Title: Homo sapiens Proline-serine-threonine phosphatase-interacting protein 2 (PSTPIP2) (entries 1 to 160 of 321)

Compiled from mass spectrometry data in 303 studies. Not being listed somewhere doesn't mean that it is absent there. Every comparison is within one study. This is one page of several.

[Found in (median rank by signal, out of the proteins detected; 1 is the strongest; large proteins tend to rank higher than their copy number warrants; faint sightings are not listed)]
- blood platelets | no. 160 of 2600 (4 studies, 120 to 350)
- urothelial cells | no. 330 of 7500 (1 study)
- platelets | no. 260 of 3100 (7 studies, 90 to 360)
- peripheral blood mononuclear cells | no. 530 of 6300 (3 studies, 500 to 1600)
- urothelial cells (Homo sapiens with BK polyomavirus) | no. 620 of 7500 (1 study)
- vertebra bone marrow | no. 830 of 5400 (1 study)
- HEL cells | no. 990 of 5500 (1 study)
- spleen | no. 760 of 3200 (1 study)
- pelvis | no. 1000 of 5400 (1 study)
- vertebra | no. 1100 of 5700 (1 study)
- pelvis bone marrow | no. 1100 of 5500 (1 study)
- pleura | no. 1100 of 5500 (1 study)
- SET-2 cells | no. 1200 of 5900 (1 study)
- MRC-5 cells (Homo sapiens with Simian adenovirus Y25 with Severe acute respiratory syndrome coronavirus 2) | no. 1300 of 5900 (1 study)
- MRC-5 cells | no. 1300 of 5900 (1 study)
- neutrophils | no. 920 of 2900 (5 studies, 290 to 1100)
- iPSC-derived microglia | no. 1400 of 6700 (2 studies, 930 to 1900)
- thrombus | no. 730 of 1800 (2 studies, 510 to 950)
- monocyte-derived macrophages | no. 1300 of 5700 (5 studies, 1200 to 3600)
- luminal progenitor cells | no. 1400 of 5800 (1 study)
- low-density neutrophils | no. 1000 of 3200 (1 study)
- HEL92.1.7 cells | no. 1400 of 5800 (1 study)
- monocyte-derived dendritic cells | no. 850 of 2100 (1 study)
- ME-1 cells | no. 1500 of 5800 (1 study)
- UT-7 cells | no. 1500 of 5900 (1 study)
- macrophages | no. 1200 of 3600 (2 studies, 1100 to 1300)
- skull | no. 1300 of 4200 (2 studies, 1200 to 1400)
- TEX cells | no. 1700 of 6800 (1 study)
- SNU-C5 cells (Homo sapiens with Escherichia coli) | no. 2100 of 9100 (1 study)
- blood neutrophils | no. 1300 of 3500 (10 studies, middle half 1100 to 1400)
- blood serum | no. 800 of 1300 (1 study)
- PL-21 cells | no. 1700 of 5700 (1 study)
- SNU-C5 cells | no. 2000 of 8000 (1 study)
- PLB-985 cells | no. 1700 of 5900 (1 study)
- CD34+ hematopoietic stem/progenitor cells | no. 2000 of 7000 (1 study)
- HL-60 cells | no. 1500 of 3800 (3 studies, 850 to 2900)
- Huh7 cells (Homo sapiens with Severe acute respiratory syndrome coronavirus 2) | no. 1600 of 4200 (1 study)
- blood | no. 1500 of 3400 (1 study)
- monocytes | no. 1500 of 3400 (2 studies, 1000 to 1900)
- mobilized peripheral blood CD34+ cells | no. 2300 of 8300 (1 study)
- leukemic stem/progenitor cells | no. 2300 of 7800 (1 study)
- skull bone marrow | no. 1700 of 4300 (1 study)
- hematopoietic stem cells | no. 1500 of 3500 (1 study)
- mesenchymal stem cells | no. 2200 of 6900 (2 studies, 810 to 3500)
- HFFF2 cells | no. 2200 of 6700 (1 study)
- SKM-1 cells | no. 2000 of 6000 (1 study)
- EOL-1 cells | no. 2000 of 5900 (1 study)
- renal proximal tubular epithelial cells | no. 2300 of 7500 (1 study)
- MEG-01 cells | no. 2300 of 7300 (2 studies, 1800 to 2800)
- renal proximal tubular epithelial cells (Homo sapiens with BK polyomavirus) | no. 2200 of 6400 (1 study)
- bone marrow plasma cells | no. 2200 of 5900 (1 study)
- lung tumor | no. 2300 of 6800 (2 studies, 1900 to 2800)
- trophoblast stem cells | no. 2000 of 5200 (2 studies, 1500 to 2600)
- podocytes | no. 1600 of 2900 (1 study)
- skin-derived mast cells | no. 1900 of 4100 (1 study)
- cultured breast cell line | no. 2400 of 6900 (1 study)
- WI-38 cells | no. 1500 of 2500 (1 study)
- HBEC3-KT cells | no. 2000 of 4600 (1 study)
- AML blasts | no. 2300 of 5800 (2 studies, 2200 to 2500)
- HFFF2 cells (Homo sapiens with Human betaherpesvirus 5) | no. 2500 of 6800 (1 study)
- HAP1 cells | no. 2600 of 7200 (8 studies, middle half 2500 to 4000)
- iPSC-derived macrophages | no. 2700 of 7200 (2 studies, 2600 to 2700)
- N/TERT keratinocytes | no. 2200 of 4700 (1 study)
- low-grade serous ovarian carcinoma cell lines | no. 2300 of 5500 (1 study)
- circulating osteoprogenitor cells | no. 1700 of 2900 (1 study)
- HaCaT cells (Homo sapiens with Human alphaherpesvirus 1) | no. 2400 of 5800 (1 study)
- T47D cells | no. 2600 of 6200 (2 studies, 2300 to 2800)
- monocyte-derived mature dendritic cells (Homo sapiens with Human alphaherpesvirus 2) | no. 2000 of 3900 (1 study)
- HaCaT cells | no. 3000 of 8400 (3 studies, 2500 to 4500)
- CD8+ CAR-T cells | no. 2600 of 6400 (1 study)
- dermal fibroblasts | no. 2600 of 6400 (3 studies, 1100 to 5200)
- T cells | no. 2200 of 4200 (2 studies, 2100 to 2300)
- kidney tubular epithelial cells | no. 3200 of 9200 (1 study)
- NCI-H292 cells | no. 2600 of 6000 (1 study)
- keratinocytes | no. 2200 of 4300 (3 studies, 2000 to 3000)
- JHOC-5 cells | no. 2400 of 5100 (1 study)
- Kasumi-1 cells | no. 2300 of 4500 (3 studies, 1500 to 2700)
- MV4-11 cells | no. 2700 of 6000 (5 studies, 1900 to 4800)
- CD34+ bone marrow cells | no. 2200 of 4100 (1 study)
- monocyte-derived mature dendritic cells (Homo sapiens with Human alphaherpesvirus 1) | no. 2200 of 3900 (1 study)
- LS180 cells | no. 3800 of 11000 (1 study)
- BT-549 cells | no. 3100 of 7200 (2 studies, 3000 to 3200)
- embryoid bodies | no. 2500 of 4700 (1 study)
- monocyte-derived mature dendritic cells | no. 2300 of 3900 (1 study)
- K562 cells | no. 3100 of 7100 (15 studies, middle half 2400 to 3800)
- MM.1S cells | no. 2800 of 5600 (6 studies, 1800 to 4500)
- mature monocyte-derived dendritic cells (Homo sapiens with human herpesvirus 2) | no. 2300 of 3800 (1 study)
- limbal epithelial stem cells | no. 2400 of 4100 (1 study)
- colon organoids | no. 3200 of 7500 (1 study)
- granulosa cells | no. 2800 of 5700 (1 study)
- OCI-AML5 cells | no. 2900 of 5900 (1 study)
- mature monocyte-derived dendritic cells | no. 2300 of 3800 (1 study)
- OCI-AML2 cells | no. 2800 of 5200 (2 studies, 2700 to 2800)
- occipital artery | no. 2500 of 4200 (1 study)
- HFFF-TERT fibroblasts (Homo sapiens with Human betaherpesvirus 5) | no. 3400 of 7800 (1 study)
- MCF10A cells | no. 3300 of 7300 (4 studies, 1500 to 4800)
- SD-1 cells | no. 2900 of 5700 (1 study)
- THP-1 macrophages | no. 2800 of 5500 (3 studies, 2200 to 4000)
- iPSC-derived astrocytes (Homo sapiens with JC polyomavirus) | no. 3400 of 7600 (1 study)
- MUTZ-3 cells | no. 2500 of 4200 (1 study)
- TIG-3 cells | no. 3200 of 6700 (1 study)
- mammary epithelial and breast cancer cell lines | no. 2600 of 4300 (1 study)
- meibomian gland carcinoma cells | no. 2400 of 3800 (1 study)
- peripheral blood leukocytes | no. 2500 of 4100 (1 study)
- bronchial epithelial cells (Homo sapiens with Severe acute respiratory syndrome coronavirus 2) | no. 2900 of 5400 (1 study)
- HFF-1 cells | no. 3300 of 6500 (2 studies, 1600 to 4900)
- LPS141 cells | no. 3300 of 6600 (1 study)
- mesangial cells | no. 3400 of 6800 (1 study)
- ovarian clear cell carcinoma cells | no. 3200 of 6100 (1 study)
- organotypic epidermis | no. 3400 of 6700 (1 study)
- bronchial epithelial cells | no. 3000 of 5500 (1 study)
- MM6 cells | no. 3200 of 5900 (1 study)
- OKF6/TERT1 cells | no. 2700 of 4100 (1 study)
- Mono-Mac-6 cells | no. 3200 of 6000 (1 study)
- BeWo b30 cells | no. 2600 of 4000 (1 study)
- AML cells | no. 3100 of 5400 (2 studies, 2600 to 3600)
- bronchial epithelial cells (Homo sapiens with Severe acute respiratory syndrome-related coronavirus) | no. 3100 of 5400 (1 study)
- KG-1 cells | no. 3300 of 6000 (1 study)
- mature monocyte-derived dendritic cells (Homo sapiens with human herpesvirus 1) | no. 2600 of 3800 (1 study)
- A431 cells | no. 3800 of 7900 (1 study)
- SK-BR-3 cells | no. 3200 of 5600 (1 study)
- 22Rv1 cells | no. 3700 of 7300 (1 study)
- MDA-MB-231 cells | no. 3500 of 6500 (4 studies, 2200 to 6300)
- IMR-90 cells | no. 3800 of 7500 (1 study)
- fibroblasts | no. 3600 of 6800 (1 study)
- H460 cells | no. 3500 of 6500 (1 study)
- IGROV1 cells | no. 3100 of 5200 (1 study)
- microglia | no. 3700 of 7200 (1 study)
- kidney endothelial cells | no. 4100 of 8500 (1 study)
- peripheral blood leukemia cells | no. 3300 of 5600 (3 studies, 2800 to 3600)
- HT-29 cells | no. 3900 of 7500 (1 study)
- acute myeloid leukemia cells | no. 3000 of 4300 (1 study)
- CD4+CCR6+ T cells | no. 3200 of 5000 (1 study)
- skin organoid epidermis | no. 3800 of 7100 (1 study)
- MOLM-13 cells | no. 4000 of 7600 (2 studies, 2500 to 5500)
- brain endothelial cells | no. 4200 of 8500 (1 study)
- cancer cell lines | no. 3900 of 7300 (1 study)
- induced pluripotent stem cells | no. 4500 of 9600 (1 study)
- lung endothelial cells | no. 4300 of 8500 (1 study)
- embryonic stem cells | no. 4500 of 9300 (2 studies, 4000 to 5000)
- iPSC-derived myoblasts | no. 3500 of 5700 (1 study)
- ovarian tumor | no. 3700 of 6400 (1 study)
- lung | no. 4600 of 9800 (2 studies, 3400 to 5800)
- KBM-7 cells | no. 4100 of 7500 (1 study)
- telencephalic organoids | no. 3600 of 5900 (1 study)
- THP-1 macrophages (Homo sapiens with Vaccinia virus) | no. 4000 of 7200 (1 study)
- liver spheroids | no. 3700 of 5900 (1 study)
- HCT116 cells | no. 3900 of 6700 (11 studies, middle half 3600 to 4300)
- pancreatic tumor | no. 4300 of 8200 (2 studies, 3600 to 5000)
- NCI-H1568 cells | no. 4000 of 7200 (1 study)
- BT-474 cells | no. 3800 of 6100 (3 studies, 3400 to 5900)
- THP-1 cells | no. 3800 of 6000 (5 studies, 2000 to 4000)
- D283 Med cells | no. 4700 of 9600 (1 study)
- colorectal cancer organoids | no. 3900 of 6300 (2 studies, 3500 to 4200)
- HEK293 cells | no. 4200 of 7200 (12 studies, middle half 4000 to 4400)
- head and neck squamous cell carcinoma tumor | no. 4700 of 9200 (1 study)
- MAST109 cells | no. 4600 of 8700 (1 study)
- tumor | no. 3900 of 6200 (1 study)
- KG-1a cells | no. 3800 of 6000 (1 study)
- hepatic stellate cells | no. 4000 of 6400 (1 study)